# Staphylococcus aureus SAOUHSC_01103 Succinate dehydrogenase cytochrome b-558 subunit, putative [Q2FZC9]

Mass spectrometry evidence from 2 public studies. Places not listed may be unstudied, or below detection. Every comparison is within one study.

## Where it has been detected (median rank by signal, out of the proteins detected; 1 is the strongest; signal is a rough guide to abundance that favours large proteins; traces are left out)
cultured cells  no. 840 of 1500 (2 studies, 830 to 840)

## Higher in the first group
ciprofloxacin-resistant Staphylococcus aureus (strain NCTC 8325 background) | A549 cell infection environment vs TSB medium | 2.7× (n=3)

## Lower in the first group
Staphylococcus aureus NCTC 8325 cultures in stationary growth phase | 3.13 µM I16 vs DMSO, stationary phase | 2.2× (n=3)